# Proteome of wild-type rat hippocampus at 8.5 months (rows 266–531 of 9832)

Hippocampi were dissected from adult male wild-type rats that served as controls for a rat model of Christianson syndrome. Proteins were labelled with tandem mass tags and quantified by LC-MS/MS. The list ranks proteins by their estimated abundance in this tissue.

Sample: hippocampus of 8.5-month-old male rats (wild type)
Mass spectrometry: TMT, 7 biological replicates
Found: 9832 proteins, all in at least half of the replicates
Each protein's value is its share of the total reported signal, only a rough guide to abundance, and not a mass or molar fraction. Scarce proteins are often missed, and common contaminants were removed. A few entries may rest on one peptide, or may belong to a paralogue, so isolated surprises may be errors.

Ubiquitin carboxyl-terminal hydrolase (Usp5) [D3ZVQ0]: 0.065%; Phosphatidylinositol 4-kinase alpha (Pi4ka) [O08662]: 0.065%; Actin-related protein 3 (Actr3) [A0A0G2K1C0]: 0.065%; T-complex protein 1 subunit alpha (Tcp1) [P28480]: 0.064%; Elongation factor 1-gamma (Eef1g) [Q68FR6]: 0.064%; Coronin-1A (Coro1a) [Q91ZN1]: 0.064%; Tubulin polymerization promoting protein (Tppp) [A0A5H1ZRV3]: 0.064%; Vinculin (Vcl) [P85972]: 0.064%; Auxilin (Dnajc6) [A0A0G2JY26]: 0.064%; SET binding factor 1 (Sbf1) [M0RAP5]: 0.064%; Coronin (Coro1c) [G3V624]: 0.064%; Reticulon-3 (Rtn3) [Q6RJR6]: 0.064%; Trifunctional enzyme subunit alpha, mitochondrial (Hadha) [Q64428]: 0.063%.
Contactin-associated protein 1 (Cntnap1) [P97846]: 0.063%; Sodium channel protein type 2 subunit alpha (Scn2a) [P04775]: 0.063%; Profilin-1 (Pfn1) [P62963]: 0.063%; Septin-4 (Septin4) [A0A096MJN4]: 0.063%; Phospholipid-transporting ATPase (Atp8a1) [F1LUT4]: 0.063%; Phosphodiesterase (Pde2a) [F8WFW5]: 0.062%; Talin 1 (Tln1) [G3V852]: 0.062%; Platelet-activating factor acetylhydrolase IB subunit alpha (Pafah1b1) [P63004]: 0.062%; Protein kinase C beta type (Prkcb) [P68403]: 0.062%; Obg-like ATPase 1 (Ola1) [A0JPJ7]: 0.062%; SH3-containing GRB2-like protein 3-interacting protein 1 (Sgip1) [P0DJJ3]: 0.062%; Synaptic vesicle glycoprotein 2A (Sv2a) [Q02563]: 0.061%; ATP synthase peripheral stalk subunit d, mitochondrial (Atp5pd) [P31399]: 0.061%.
Adenylyl cyclase-associated protein 2 (Cap2) [P52481]: 0.061%; Succinate-semialdehyde dehydrogenase (Aldh5a1) [G3V945]: 0.061%; Elongation factor Tu, mitochondrial (Tufm) [P85834]: 0.061%; Calcium-transporting ATPase (Atp2b3) [A0A0G2K9Q6]: 0.061%; Bifunctional glutamate/proline--tRNA ligase (Eprs1) [A0A0G2JZI2]: 0.061%; Parkinson disease protein 7 homolog (Park7) [O88767]: 0.061%; Ncl [Q5U328]: 0.06%; Vacuolar protein sorting-associated protein 35 (Vps35) [G3V8A5]: 0.06%; Glycogen debranching enzyme (Agl) [D4AEH9]: 0.06%; Non-selective voltage-gated ion channel VDAC3 (Vdac3) [A0A0G2JSR0]: 0.06%; Alpha-1-inhibitor 3 (A1i3) [P14046]: 0.06%; Eukaryotic translation initiation factor 4 gamma, 3 (Eif4g3) [A0A0G2JY73]: 0.06%; Rapgef2 [A0A0G2JU11]: 0.06%.
Septin (Septin6) [B5DFG5]: 0.059%; Ras-specific guanine nucleotide-releasing factor 2 (Rasgrf2) [Q99JE4]: 0.059%; Heterogeneous nuclear ribonucleoprotein K (Hnrnpk) [Q5D059]: 0.059%; Neurocan core protein (Ncan) [G3V8R2]: 0.059%; Myelin-oligodendrocyte glycoprotein (Mog) [Q63345]: 0.059%; V-type proton ATPase subunit (Atp6v0d1) [Q5M7T6]: 0.059%; Protein disulfide-isomerase (P4hb) [P04785]: 0.059%; AP-3 complex subunit delta-1 (Ap3d1) [B5DFK6]: 0.059%; Claudin (Cldn11) [Q6IRG7]: 0.058%; Septin 5 (Septin5) [D3ZT07]: 0.058%; small monomeric GTPase (Rab10) [Q5RKJ9]: 0.058%; IQ motif containing GTPase activating protein 2 (Iqgap2) [F1LW74]: 0.058%; Intersectin-1 (Itsn1) [Q9WVE9]: 0.058%.
10 kDa heat shock protein, mitochondrial (Hspe1) [P26772]: 0.058%; Rabphilin-3A (Rph3a) [F1LPB9]: 0.058%; Src substrate cortactin (Cttn) [D3ZGE6]: 0.058%; Complexin-2 (Cplx2) [P84087]: 0.058%; IQ motif and SEC7 domain-containing protein 1 (Iqsec1) [A0A0G2JUG7]: 0.058%; AP2-associated protein kinase 1 (Aak1) [F1LRI7]: 0.058%; Alpha-synuclein (Snca) [P37377]: 0.058%; Eukaryotic translation initiation factor 3 subunit A (Eif3a) [Q1JU68]: 0.058%; Succinate dehydrogenase [ubiquinone] iron-sulfur subunit, mitochondrial (Sdhb) [P21913]: 0.058%; Heterogeneous nuclear ribonucleoproteins A2/B1 (Hnrnpa2b1) [F1LNF1]: 0.057%; Disks large homolog 4 (Dlg4) [P31016]: 0.057%; Cytoskeleton-associated protein 5 (Ckap5) [F1M949]: 0.057%; Mitochondrial proton/calcium exchanger protein (Letm1) [Q5XIN6]: 0.057%.
Peroxiredoxin-6 (Prdx6) [O35244]: 0.057%; Ras-related protein Rab-1A (Rab1A) [Q6NYB7]: 0.057%; Paralemmin-1 (Palm) [Q920Q0]: 0.056%; Microtubule-associated protein RP/EB family member 3 (Mapre3) [Q5XIT1]: 0.056%; Neuronal-specific septin-3 (Septin3) [F1LMH0]: 0.056%; Dihydropteridine reductase (Qdpr) [P11348]: 0.056%; Kalirin (Kalrn) [P97924]: 0.056%; Pura [F1LPS8]: 0.056%; Protein unc-13 homolog A (Unc13a) [Q62768]: 0.056%; Mitochondrial glutamate carrier 1 (Slc25a22) [A0A0G2K5L2]: 0.055%; Peptidyl-prolyl cis-trans isomerase D (Ppid) [Q6DGG0]: 0.055%; Succinate--CoA ligase [ADP/GDP-forming] subunit alpha, mitochondrial (Suclg1) [A0A0H2UHE1]: 0.055%; Unconventional myosin-Id (Myo1d) [Q63357]: 0.055%.
Wolframin ER transmembrane glycoprotein (Wfs1) [E9PT53]: 0.055%; Long-chain-fatty-acid--CoA ligase 6 (Acsl6) [P33124]: 0.055%; Guanine nucleotide-binding protein subunit alpha (Gnaq) [D4AE68]: 0.055%; Spectrin, beta, non-erythrocytic 4 (Sptbn4) [A0A0G2K677]: 0.054%; Cytoplasmic FMR1-interacting protein (Cyfip2) [A0A0G2JT63]: 0.054%; Protein NDRG2 (Ndrg2) [A0A0G2JSV0]: 0.054%; ATP synthase peripheral stalk subunit b, mitochondrial (Atp5pb) [P19511]: 0.054%; Phosphatidylinositol transfer protein alpha isoform (Pitpna) [P16446]: 0.054%; Leucine-rich repeat-containing protein 7 (Lrrc7) [P70587]: 0.054%; NADH dehydrogenase [ubiquinone] 1 alpha subcomplex subunit 10, mitochondrial (Ndufa10) [Q561S0]: 0.054%; Serine/threonine-protein kinase MRCK beta (Cdc42bpb) [Q7TT49]: 0.054%; Transaldolase (Taldo1) [Q9EQS0]: 0.053%; Cytochrome c oxidase subunit 4 isoform 1, mitochondrial (Cox4i1) [P10888]: 0.053%.
Dedicator of cytokinesis 4 (Dock4) [F1LZ81]: 0.053%; Elongation factor 1-alpha 2 (Eef1a2) [P62632]: 0.053%; Actinin alpha 2 (Actn2) [D3ZCV0]: 0.053%; Active breakpoint cluster region-related protein (Abr) [A0A0G2JTR4]: 0.053%; Synaptic vesicle glycoprotein 2B (Sv2b) [Q63564]: 0.053%; Thimet oligopeptidase (Thop1) [P24155]: 0.053%; Rho GDP-dissociation inhibitor 1 (Arhgdia) [Q5XI73]: 0.053%; Serine/threonine-protein kinase mTOR (Mtor) [P42346]: 0.053%; Unconventional myosin-VI (Myo6) [D4A5I9]: 0.053%; Glutathione S-transferase Mu 1 (Gstm1) [P04905]: 0.053%; Eukaryotic initiation factor 4A-II (Eif4a2) [Q5RKI1]: 0.052%; RAS protein activator like 1 (Rasal1) [D3ZHY9]: 0.052%; Tropomodulin-2 (Tmod2) [P70566]: 0.052%.
Catenin beta-1 (Ctnnb1) [Q9WU82]: 0.052%; ADP/ATP translocase (Slc25a4) [Q6P9Y4]: 0.052%; Glutamate decarboxylase 2 (Gad2) [Q05683]: 0.052%; CASK interacting protein 1 (Caskin1) [D3ZE17]: 0.052%; Neuroplastin (Nptn) [P97546]: 0.052%; Adenylate kinase isoenzyme 1 (Ak1) [P39069]: 0.052%; Tubulin beta-4B chain (Tubb4b) [Q6P9T8]: 0.051%; NADH dehydrogenase [ubiquinone] 1 alpha subcomplex subunit 9, mitochondrial (Ndufa9) [Q5BK63]: 0.051%; Peroxiredoxin-1 (Prdx1) [Q63716]: 0.051%; Polyadenylate-binding protein 1 (Pabpc1) [Q9EPH8]: 0.051%; Importin subunit beta-1 (Kpnb1) [F2Z3Q8]: 0.051%; Isocitrate dehydrogenase [NADP] cytoplasmic (Idh1) [P41562]: 0.051%; Doublecortin-like kinase 1 (Dclk1) [A0A1W2Q6Q2]: 0.05%.
Moesin (Msn) [A0A096MK30]: 0.05%; C-1-tetrahydrofolate synthase, cytoplasmic (Mthfd1) [G3V6S5]: 0.05%; Aldo-keto reductase family 1 member B1 (Akr1b1) [P07943]: 0.05%; Leucine-rich glioma-inactivated protein 1 (Lgi1) [Q8K4Y5]: 0.05%; Rho guanine nucleotide exchange factor 2 (Arhgef2) [Q5FVC2]: 0.05%; SH3 and multiple ankyrin repeat domains protein 1 (Shank1) [Q9WV48]: 0.05%; Succinyl-CoA:3-ketoacid coenzyme A transferase 1, mitochondrial (Oxct1) [B2GV06]: 0.05%; Arf-GAP with GTPase, ANK repeat and PH domain-containing protein 2 (Agap2) [Q8CGU4]: 0.05%; Coactosin-like protein (Cotl1) [B0BNA5]: 0.05%; ATP-dependent 6-phosphofructokinase, liver type (Pfkl) [P30835]: 0.05%; Hdlbp [Q3KRF2]: 0.05%; Skp1 [A0A0G2K4X8]: 0.05%; Septin (Septin8) [A0A0G2K7G7]: 0.05%.
Cytochrome b-c1 complex subunit 7 (Uqcrb) [B2RYS2]: 0.05%; Ras-related protein Rab-2A (Rab2a) [P05712]: 0.049%; Alpha-soluble NSF attachment protein (Napa) [P54921]: 0.049%; Vesicle-associated membrane protein-associated protein A (Vapa) [Q9Z270]: 0.049%; Sodium/potassium-transporting ATPase subunit beta (Atp1b2) [Q5M9H4]: 0.049%; Large ribosomal subunit protein uL4 (Rpl4) [Q6P3V9]: 0.049%; Gamma-adducin (Add3) [Q62847]: 0.049%; Voltage-gated potassium channel subunit beta-2 (Kcnab2) [P62483]: 0.049%; Ubiquitin-conjugating enzyme E2O (Ube2o) [F1M403]: 0.049%; Lamin A/C (Lmna) [G3V8L3]: 0.049%; 26S proteasome non-ATPase regulatory subunit 1 (Psmd1) [G3V8B6]: 0.049%; Centrosomal protein 170B (Cep170b) [D4A1G8]: 0.049%; Annexin A5 (Anxa5) [P14668]: 0.048%.
Heterogeneous nuclear ribonucleoprotein A1 (Hnrnpa1) [P04256]: 0.048%; Cytosolic acyl coenzyme A thioester hydrolase (Acot7) [F8WG67]: 0.048%; Damage-specific DNA binding protein 1 (Ddb1) [G3V8T4]: 0.048%; Non-selective voltage-gated ion channel VDAC2 (Vdac2) [P81155]: 0.048%; Clathrin light chain (Clta) [A0A0G2JYW3]: 0.048%; Glycine--tRNA ligase (Gars1) [Q5I0G4]: 0.048%; Tyrosyl-tRNA synthetase 1 (Yars1) [A0A0H2UHG0]: 0.048%; Slc8a1 [M0R3V7]: 0.048%; Isocitrate dehydrogenase [NAD] subunit, mitochondrial (Idh3g) [Q5XIJ3]: 0.048%; Adenylate cyclase type 9 (Adcy9) [M0R5U4]: 0.048%; Staphylococcal nuclease domain-containing protein 1 (Snd1) [Q66X93]: 0.048%; Gap junction alpha-1 protein (Gja1) [P08050]: 0.048%; Ogt [A0A0G2K3V4]: 0.048%.
Large ribosomal subunit protein uL3 (Rpl3) [P21531]: 0.048%; NADH dehydrogenase [ubiquinone] iron-sulfur protein 2, mitochondrial (Ndufs2) [Q641Y2]: 0.048%; CRACD like (Cracdl) [D3ZBU7]: 0.048%; Dihydrolipoyllysine-residue succinyltransferase component of 2-oxoglutarate dehydrogenase complex, mitochondrial (Dlst) [G3V6P2]: 0.047%; methylmalonate-semialdehyde dehydrogenase (CoA acylating) (Aldh6a1) [G3V7J0]: 0.047%; Clathrin light chain B (Cltb) [P08082]: 0.047%; Cytosolic 10-formyltetrahydrofolate dehydrogenase (Aldh1l1) [P28037]: 0.047%; Phosphoserine aminotransferase (Psat1) [A0A0G2K931]: 0.047%; CAP-Gly domain-containing linker protein 1 (Clip1) [Q9JK25]: 0.047%; AFG3 like matrix AAA peptidase subunit 2 (Afg3l2) [F1LN92]: 0.047%; Ketimine reductase mu-crystallin (Crym) [Q9QYU4]: 0.047%; Amine oxidase [flavin-containing] A (Maoa) [P21396]: 0.047%; Vacuolar protein sorting 13 homolog C (Vps13c) [D4A4K4]: 0.047%.
Kinesin-like protein KIF1A (Kif1a) [F1M4A4]: 0.047%; Ezrin (Ezr) [P31977]: 0.047%; Ubiquitin-ribosomal protein eS31 fusion protein (Rps27a) [P62982]: 0.047%; Protein-L-isoaspartate(D-aspartate) O-methyltransferase (Pcmt1) [P22062]: 0.047%; 26S proteasome non-ATPase regulatory subunit 2 (Psmd2) [Q4FZT9]: 0.046%; Cytoplasmic aconitate hydratase (Aco1) [G3V6S2]: 0.046%; Kinesin-like protein (Kif2a) [F1M8L1]: 0.046%; Amine oxidase [flavin-containing] B (Maob) [P19643]: 0.046%; Connector enhancer of kinase suppressor of ras 2 (Cnksr2) [Q9Z1T4]: 0.046%; Electrogenic sodium bicarbonate cotransporter 1 (Slc4a4) [Q9JI66]: 0.046%; Superoxide dismutase [Mn], mitochondrial (Sod2) [P07895]: 0.046%; Protein phosphatase 1E (Ppm1e) [Q80Z30]: 0.046%; Rps4x [X1WI37]: 0.046%.
Afadin (Afdn) [O35889]: 0.046%; Acyl-CoA thioesterase 9 (Acot9) [Q5U2X8]: 0.046%; 5'-nucleotidase domain containing 3 (Nt5dc3) [D3ZAI6]: 0.046%; Dihydropyrimidinase-related protein 5 (Dpysl5) [Q9JHU0]: 0.046%; Tight junction protein ZO-1 (Tjp1) [A0A0G2K2P5]: 0.045%; Limbic system-associated membrane protein (Lsamp) [Q62813]: 0.045%; Guanine nucleotide-binding protein G(I)/G(S)/G(T) subunit beta-1 (Gnb1) [P54311]: 0.045%; Isocitrate dehydrogenase [NADP], mitochondrial (Idh2) [P56574]: 0.045%; Isoleucine--tRNA ligase, mitochondrial (Iars2) [A0A0G2K261]: 0.045%; Plastin-3 (Pls3) [Q63598]: 0.045%; Dipeptidyl peptidase 3 (Dpp3) [O55096]: 0.045%; threonine--tRNA ligase (Tars1) [A0A0G2K9V6]: 0.045%; Apolipoprotein E (Apoe) [P02650]: 0.045%.
Cell cycle exit and neuronal differentiation protein 1 (Cend1) [Q5FVI4]: 0.045%; CAP-GLY domain containing linker protein 2 (Clip2) [G3V949]: 0.045%; Peptidyl-prolyl cis-trans isomerase B (Ppib) [P24368]: 0.045%; Coatomer subunit alpha (Copa) [G3V6T1]: 0.045%; Myelin-associated glycoprotein (Mag) [P07722]: 0.045%; Glutamate receptor (Grin2b) [G3V746]: 0.045%; Atlastin-1 (Atl1) [Q6PST4]: 0.044%; Peroxiredoxin-5 (Prdx5) [A0A0G2JSS8]: 0.044%; Ras-related C3 botulinum toxin substrate 1 (Rac1) [Q6RUV5]: 0.044%; Sfpq [A0A0G2K8K0]: 0.044%; Cytochrome c oxidase subunit 6C-2 (Cox6c2) [P11951]: 0.044%; Na(+)/H(+) exchange regulatory cofactor NHE-RF1 (Nherf1) [Q9JJ19]: 0.044%; Reticulon-1 (Rtn1) [Q64548]: 0.044%.
Neurexin-1 (Nrxn1) [Q63372]: 0.044%; Small ribosomal subunit protein RACK1 (Rack1) [P63245]: 0.044%; Metabotropic glutamate receptor 5 (Grm5) [P31424]: 0.044%; Vesicular glutamate transporter 1 (Slc17a7) [Q62634]: 0.044%; Protocadherin 1 (Pcdh1) [A0A0G2K6T9]: 0.044%; Cold shock domain-containing protein E1 (Csde1) [P18395]: 0.044%; Complement C3 (C3) [M0RBF1]: 0.044%; receptor protein-tyrosine kinase (Epha4) [D3ZZK3]: 0.044%; Tropomyosin alpha-3 chain (Tpm3) [Q63610]: 0.044%; AHNAK nucleoprotein (Ahnak) [A0A0G2JUA5]: 0.044%; Protein transport protein Sec31A (Sec31a) [Q9Z2Q1]: 0.044%; AP complex subunit beta (Ap1b1) [G3V9N8]: 0.044%; Alpha-centractin (Actr1a) [P85515]: 0.044%.
SLIT-ROBO Rho GTPase-activating protein 3 (Srgap3) [F1M5M9]: 0.043%; Ubiquitin carboxyl-terminal hydrolase (Usp14) [Q5U2N2]: 0.043%; Cytochrome b-c1 complex subunit Rieske, mitochondrial (Uqcrfs1) [P20788]: 0.043%; G1 to S phase transition 1 (Gspt1) [Q6AYD5]: 0.043%; Adenosylhomocysteinase (Ahcy) [P10760]: 0.043%; GRIP1-associated protein 1 (Gripap1) [Q9JHZ4]: 0.043%; UTP--glucose-1-phosphate uridylyltransferase (Ugp2) [Q4V8I9]: 0.043%; Vimentin (Vim) [P31000]: 0.043%; Phytanoyl-CoA hydroxylase-interacting protein (Phyhip) [Q568Z9]: 0.043%; Tripartite motif-containing protein 2 (Trim2) [D3ZQG6]: 0.043%; NADH dehydrogenase [ubiquinone] iron-sulfur protein 3, mitochondrial (Ndufs3) [D3ZG43]: 0.042%; RNA helicase (Ddx3y) [A0A0G2K9N3]: 0.042%; Cytosolic non-specific dipeptidase (Cndp2) [Q6Q0N1]: 0.042%.
Lactoylglutathione lyase (Glo1) [Q6P7Q4]: 0.042%; Peroxiredoxin-2 (Prdx2) [A0A0G2JSH9]: 0.042%; Xaa-Pro aminopeptidase 1 (Xpnpep1) [O54975]: 0.042%; Dynactin subunit 2 (Dctn2) [A0A0G2JUC7]: 0.042%; Heat shock protein 75 kDa, mitochondrial (Trap1) [Q5XHZ0]: 0.042%; General vesicular transport factor p115 (Uso1) [P41542]: 0.042%; H1.2 linker histone, cluster member (H1f2) [A0A0G2K654]: 0.042%; Disks large homolog 3 (Dlg3) [Q62936]: 0.042%; Actin-related protein 2/3 complex subunit 5 (Arpc5) [Q4KLF8]: 0.042%; Deubiquitinating protein VCPIP1 (Vcpip1) [Q8CF97]: 0.042%; Phosphofurin acidic cluster sorting protein 1 (Pacs1) [O88588]: 0.042%; Purine nucleoside phosphorylase (Pnp) [P85973]: 0.042%; ATP-dependent RNA helicase DDX1 (Ddx1) [Q641Y8]: 0.042%.
D-3-phosphoglycerate dehydrogenase (Phgdh) [O08651]: 0.042%; Transforming protein RhoA (Rhoa) [P61589]: 0.042%; Igsf8 [A0A140TAA1]: 0.042%; RNA-binding motif protein, X chromosome (Rbmx) [Q4V898]: 0.042%; Neurofibromin (Nf1) [F1LM28]: 0.041%; Opioid-binding protein/cell adhesion molecule (Opcml) [P32736]: 0.041%; Serine/threonine-protein phosphatase PP1-alpha catalytic subunit (Ppp1ca) [P62138]: 0.041%; Long-chain-fatty-acid--CoA ligase ACSBG1 (Acsbg1) [Q924N5]: 0.041%; Aldo-keto reductase family 1 member A1 (Akr1a1) [P51635]: 0.041%; ARF GTPase-activating protein GIT1 (Git1) [Q9Z272]: 0.041%; Secretogranin-2 (Scg2) [P10362]: 0.041%; Large ribosomal subunit protein eL6 (Rpl6) [P21533]: 0.041%; Catenin alpha-1 (Ctnna1) [Q5U302]: 0.041%.
V-type proton ATPase subunit D (Atp6v1d) [Q6P503]: 0.041%; Dihydropyrimidinase-like 4 (Dpysl4) [F1LNT0]: 0.041%; Protein phosphatase 1 regulatory subunit 7 (Ppp1r7) [Q5HZV9]: 0.041%; Inositol-trisphosphate 3-kinase A (Itpka) [P17105]: 0.041%; Neurexin-3 (Nrxn3) [Q07310]: 0.041%; Calcium/calmodulin dependent serine protein kinase (Cask) [A0A0G2K2L8]: 0.041%.